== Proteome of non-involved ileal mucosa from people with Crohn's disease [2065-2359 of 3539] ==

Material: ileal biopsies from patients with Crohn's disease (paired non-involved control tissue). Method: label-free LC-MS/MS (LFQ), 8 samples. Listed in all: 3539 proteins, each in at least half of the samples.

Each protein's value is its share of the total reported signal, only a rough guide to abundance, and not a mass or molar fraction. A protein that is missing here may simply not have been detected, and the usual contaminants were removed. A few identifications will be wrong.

CDV3 [Q9UKY7]: 28 ppm; TRADD [Q15628]: 28 ppm; LHPP [Q9H008]: 28 ppm; PLBD1 [Q6P4A8]: 28 ppm; CYB5R1 [Q9UHQ9]: 28 ppm; IGLL5/IGLC1 [P0DOX8]: 28 ppm; LPCAT3 [Q6P1A2]: 28 ppm; AGPAT3 [Q9NRZ7]: 28 ppm; STAU1 [O95793]: 28 ppm; ADSL [P30566]: 28 ppm; PABPN1 [Q86U42]: 28 ppm; AMY2A/AMY2B [P04746]: 28 ppm; EMD [P50402]: 28 ppm; BCKDHA [P12694]: 28 ppm; DPM1 [O60762]: 28 ppm; MCM6 [Q14566]: 28 ppm; ACADSB [P45954]: 28 ppm; VPS51 [Q9UID3]: 28 ppm; NAPG [Q99747]: 28 ppm; STX5 [Q13190]: 28 ppm; MX1 [P20591]: 28 ppm; MTREX [P42285]: 28 ppm; GBF1 [Q92538]: 28 ppm; UCHL5 [Q9Y5K5]: 28 ppm; HDGFL2 [Q7Z4V5]: 27 ppm; SNRNP40 [Q96DI7]: 27 ppm; MCTS1 [Q9ULC4]: 27 ppm; SLC2A5 [P22732]: 27 ppm.
NDUFA12 [Q9UI09]: 27 ppm; FDXR [P22570]: 27 ppm; NEK9 [Q8TD19]: 27 ppm; PRPS1 [P60891]: 27 ppm; MYO1B [O43795]: 27 ppm; RIGI [O95786]: 27 ppm; PLAA [Q9Y263]: 27 ppm; UBA2 [Q9UBT2]: 27 ppm; MFN2 [O95140]: 27 ppm; EMC3 [Q9P0I2]: 27 ppm; C1QC [P02747]: 27 ppm; DGKA [P23743]: 27 ppm; HGS [O14964]: 27 ppm; CLUH [O75153]: 27 ppm; AGRN [O00468]: 27 ppm; MSH2 [P43246]: 27 ppm; CHMP2A [O43633]: 27 ppm; CBX5 [P45973]: 27 ppm; GTPBP1 [O00178]: 27 ppm; HCFC1 [P51610]: 27 ppm; NAA50 [Q9GZZ1]: 27 ppm; ICAM1 [P05362]: 27 ppm; EMC1 [Q8N766]: 27 ppm; PLEK [P08567]: 26 ppm; NAA10 [P41227]: 26 ppm; NDUFS6 [O75380]: 26 ppm; RAB3GAP2 [Q9H2M9]: 26 ppm; IPO7 [O95373]: 26 ppm.
PDLIM3 [Q53GG5]: 26 ppm; HID1 [Q8IV36]: 26 ppm; SPRYD4 [Q8WW59]: 26 ppm; C5 [P01031]: 26 ppm; YKT6 [O15498]: 26 ppm; NCLN [Q969V3]: 26 ppm; THUMPD1 [Q9NXG2]: 26 ppm; NUP62 [P37198]: 26 ppm; CCAR1 [Q8IX12]: 26 ppm; FGL2 [Q14314]: 26 ppm; ARHGAP25 [P42331]: 26 ppm; MAP2K2 [P36507]: 26 ppm; ARL3 [P36405]: 26 ppm; PHF5A [Q7RTV0]: 26 ppm; EIF3F [O00303]: 26 ppm; RAB1A [P62820]: 26 ppm; PKN2 [Q16513]: 26 ppm; CHORDC1 [Q9UHD1]: 26 ppm; SRGAP2/SRGAP2B/SRGAP2C [O75044]: 26 ppm; VAMP8 [Q9BV40]: 26 ppm; TMEM126A [Q9H061]: 26 ppm; RHOT2 [Q8IXI1]: 26 ppm; PTCD3 [Q96EY7]: 26 ppm; CSRP2 [Q16527]: 26 ppm; PSMD10 [O75832]: 26 ppm; PAWR [Q96IZ0]: 26 ppm; ENDOD1 [O94919]: 26 ppm; FAHD2A/FAHD2B [Q96GK7]: 26 ppm.
RRAS2 [P62070]: 25 ppm; AMPD2 [Q01433]: 25 ppm; CDS2 [O95674]: 25 ppm; ARFGAP2 [Q8N6H7]: 25 ppm; MTX2 [O75431]: 25 ppm; CUL3 [Q13618]: 25 ppm; MRPL13 [Q9BYD1]: 25 ppm; HK2 [P52789]: 25 ppm; COX7A2L [O14548]: 25 ppm; CHID1 [Q9BWS9]: 25 ppm; ATP6V1E1 [P36543]: 25 ppm; PRPS2 [P11908]: 25 ppm; TNIK [Q9UKE5]: 25 ppm; SORBS3 [O60504]: 25 ppm; NUP54 [Q7Z3B4]: 25 ppm; MRPL49 [Q13405]: 25 ppm; IST1 [P53990]: 25 ppm; ATP6V0D1 [P61421]: 25 ppm; GPAT3 [Q53EU6]: 25 ppm; ATL2 [Q8NHH9]: 25 ppm; ANKS4B [Q8N8V4]: 25 ppm; ECPAS [Q5VYK3]: 25 ppm; ATP6V1D [Q9Y5K8]: 25 ppm; NUDT9 [Q9BW91]: 25 ppm; NSUN2 [Q08J23]: 25 ppm; CBR3 [O75828]: 25 ppm; SWAP70 [Q9UH65]: 25 ppm; SH3KBP1 [Q96B97]: 25 ppm.
OCIAD2 [Q56VL3]: 25 ppm; GMFG [O60234]: 25 ppm; DFFA [O00273]: 25 ppm; NOS2 [P35228]: 25 ppm; PPIL3 [Q9H2H8]: 25 ppm; MIEN1 [Q9BRT3]: 25 ppm; RPRD1B [Q9NQG5]: 25 ppm; CUL5 [Q93034]: 25 ppm; TMEM192 [Q8IY95]: 25 ppm; PPP1R1B [Q9UD71]: 25 ppm; TIMM50 [Q3ZCQ8]: 24 ppm; SCGN [O76038]: 24 ppm; GRIPAP1 [Q4V328]: 24 ppm; RSL1D1 [O76021]: 24 ppm; PFDN2 [Q9UHV9]: 24 ppm; CHTOP [Q9Y3Y2]: 24 ppm; PLEKHA6 [Q9Y2H5]: 24 ppm; GRN [P28799]: 24 ppm; CNOT1 [A5YKK6]: 24 ppm; LRG1 [P02750]: 24 ppm; VTA1 [Q9NP79]: 24 ppm; PDE4DIP [Q5VU43]: 24 ppm; DCTN3 [O75935]: 24 ppm; BIN1 [O00499]: 24 ppm; RTF1 [Q92541]: 24 ppm; TMED4 [Q7Z7H5]: 24 ppm; BTF3 [P20290]: 24 ppm; ARID1A [O14497]: 24 ppm.
FAM114A1 [Q8IWE2]: 24 ppm; NMI [Q13287]: 24 ppm; MAN2B1 [O00754]: 24 ppm; SMTN [P53814]: 24 ppm; ADA [P00813]: 24 ppm; MOB4 [Q9Y3A3]: 24 ppm; NUP205 [Q92621]: 24 ppm; ABHD12 [Q8N2K0]: 24 ppm; PECR [Q9BY49]: 24 ppm; NAAA [Q02083]: 24 ppm; STX12 [Q86Y82]: 24 ppm; CTBP2 [P56545]: 24 ppm; PTGES2 [Q9H7Z7]: 24 ppm; NCF4 [Q15080]: 23 ppm; TMED5 [Q9Y3A6]: 23 ppm; SIN3A [Q96ST3]: 23 ppm; UFC1 [Q9Y3C8]: 23 ppm; LRPAP1 [P30533]: 23 ppm; SEPTIN1 [Q8WYJ6]: 23 ppm; FKBP15 [Q5T1M5]: 23 ppm; RTN1 [Q16799]: 23 ppm; DDX42 [Q86XP3]: 23 ppm; NDUFB6 [O95139]: 23 ppm; RPA3 [P35244]: 23 ppm; SNRPE [P62304]: 23 ppm; APOO [Q9BUR5]: 23 ppm; VTI1B [Q9UEU0]: 23 ppm; PSMF1 [Q92530]: 23 ppm.
WAS [P42768]: 23 ppm; LMCD1 [Q9NZU5]: 23 ppm; SEPTIN10 [Q9P0V9]: 23 ppm; MRPL38 [Q96DV4]: 23 ppm; COLGALT1 [Q8NBJ5]: 23 ppm; BAZ2B [Q9UIF8]: 23 ppm; PLCG2 [P16885]: 23 ppm; SLC25A4 [P12235]: 23 ppm; ADPGK [Q9BRR6]: 23 ppm; IL18 [Q14116]: 23 ppm; PGM3 [O95394]: 23 ppm; IGF2R [P11717]: 23 ppm; VPS28 [Q9UK41]: 23 ppm; UBAP2L [Q14157]: 23 ppm; RNPS1 [Q15287]: 23 ppm; CLEC3B [P05452]: 23 ppm; CIAPIN1 [Q6FI81]: 23 ppm; LZIC [Q8WZA0]: 23 ppm; FNTA [P49354]: 23 ppm; TOR1AIP2 [Q8NFQ8]: 23 ppm; COASY [Q13057]: 23 ppm; FBLN5 [Q9UBX5]: 23 ppm; SMARCE1 [Q969G3]: 23 ppm; TSNAX [Q99598]: 23 ppm; EFEMP1 [Q12805]: 23 ppm; CPO [Q8IVL8]: 22 ppm; TACO1 [Q9BSH4]: 22 ppm; PRKRA [O75569]: 22 ppm.
HLA-DPB1 [P04440]: 22 ppm; NDUFAB1 [O14561]: 22 ppm; SDHC [Q99643]: 22 ppm; ACAT2 [Q9BWD1]: 22 ppm; RCC1 [P18754]: 22 ppm; ENOPH1 [Q9UHY7]: 22 ppm; PPIL1 [Q9Y3C6]: 22 ppm; DDX18 [Q9NVP1]: 22 ppm; PRKAG1 [P54619]: 22 ppm; WASL [O00401]: 22 ppm; COPS7A [Q9UBW8]: 22 ppm; ISOC2 [Q96AB3]: 22 ppm; RNF20 [Q5VTR2]: 22 ppm; EPS15L1 [Q9UBC2]: 22 ppm; AGK [Q53H12]: 22 ppm; SCRN2 [Q96FV2]: 22 ppm; CD36 [P16671]: 22 ppm; LAMTOR3 [Q9UHA4]: 22 ppm; AARS2 [Q5JTZ9]: 22 ppm; VPS13A [Q96RL7]: 22 ppm; MFAP4 [P55083]: 22 ppm; WDR44 [Q5JSH3]: 22 ppm; ARHGEF6 [Q15052]: 22 ppm; NAA15 [Q9BXJ9]: 22 ppm; CHMP5 [Q9NZZ3]: 22 ppm; FAF2 [Q96CS3]: 22 ppm; TIGAR [Q9NQ88]: 22 ppm; RBM17 [Q96I25]: 22 ppm.
AP1M2 [Q9Y6Q5]: 22 ppm; DUSP3 [P51452]: 22 ppm; SLC67A1 [Q96BI1]: 22 ppm; SNCG [O76070]: 22 ppm; PARP14 [Q460N5]: 22 ppm; MRPS7 [Q9Y2R9]: 22 ppm; SCG2 [P13521]: 22 ppm; ERBIN [Q96RT1]: 22 ppm; UBE4A [Q14139]: 22 ppm; FUNDC2 [Q9BWH2]: 22 ppm; BCAT2 [O15382]: 22 ppm; TRIM21 [P19474]: 21 ppm; PAXX [Q9BUH6]: 21 ppm; AFM [P43652]: 21 ppm; GAR1 [Q9NY12]: 21 ppm; AKR1C1/AKR1C2 [Q04828]: 21 ppm; PFN2 [P35080]: 21 ppm; IGBP1 [P78318]: 21 ppm; MCM5 [P33992]: 21 ppm; ACOT11 [Q8WXI4]: 21 ppm; SULT2B1 [O00204]: 21 ppm; TXNRD2 [Q9NNW7]: 21 ppm; PPP2R5A [Q15172]: 21 ppm; CPD [O75976]: 21 ppm; PAIP1 [Q9H074]: 21 ppm; NT5C3A [Q9H0P0]: 21 ppm; DCTPP1 [Q9H773]: 21 ppm; HOOK1 [Q9UJC3]: 21 ppm.
STAT5B/STAT5A [P51692]: 21 ppm; ATG3 [Q9NT62]: 21 ppm; GBA3 [Q9H227]: 21 ppm; CUL1 [Q13616]: 21 ppm; SYPL1 [Q16563]: 21 ppm; GIT2 [Q14161]: 21 ppm; RABAC1 [Q9UI14]: 21 ppm; PCNP [Q8WW12]: 21 ppm; PLOD3 [O60568]: 21 ppm; GCC2 [Q8IWJ2]: 21 ppm; PSMB7 [Q99436]: 21 ppm; SNX4 [O95219]: 21 ppm; RIPK1 [Q13546]: 21 ppm; UBXN4 [Q92575]: 21 ppm; LRRC1 [Q9BTT6]: 21 ppm; PRODH [O43272]: 21 ppm; SCAMP3 [O14828]: 21 ppm; AGA [P20933]: 21 ppm; ISG20 [Q96AZ6]: 21 ppm; CCDC93 [Q567U6]: 21 ppm; CPOX [P36551]: 21 ppm; LGMN [Q99538]: 21 ppm; CD82 [P27701]: 21 ppm; TRIP10 [Q15642]: 21 ppm; SEC11C [Q9BY50]: 21 ppm; WASHC2A [Q641Q2]: 21 ppm; HDHD5 [Q9BXW7]: 20 ppm; DNAJC8 [O75937]: 20 ppm.
SMARCA4 [P51532]: 20 ppm; PRMT5 [O14744]: 20 ppm; DCUN1D1 [Q96GG9]: 20 ppm; AP1S1 [P61966]: 20 ppm; TSG101 [Q99816]: 20 ppm; SPTLC1 [O15269]: 20 ppm; GPS1 [Q13098]: 20 ppm; CCDC90B [Q9GZT6]: 20 ppm; MCM7 [P33993]: 20 ppm; CAVIN3 [Q969G5]: 20 ppm; NAXE [Q8NCW5]: 20 ppm; NHLRC2 [Q8NBF2]: 20 ppm; PFDN1 [O60925]: 20 ppm; DNAJC9 [Q8WXX5]: 20 ppm; RANBP3 [Q9H6Z4]: 20 ppm.